Title: OsJ_18835 PWWP domain-containing protein, Oryza sativa

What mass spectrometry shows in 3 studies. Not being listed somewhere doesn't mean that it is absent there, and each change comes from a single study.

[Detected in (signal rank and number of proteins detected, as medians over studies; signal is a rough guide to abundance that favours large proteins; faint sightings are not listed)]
* cultured cells [rank 230 of 1900 (1 study)]
* leaf [rank 2000 of 7700 (2 studies, 1900 to 2000)]
* seed [rank 2700 of 6000 (1 study)]

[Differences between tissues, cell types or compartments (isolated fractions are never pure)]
* Oryza sativa; seed vs leaf: 1.6x lower (n=3)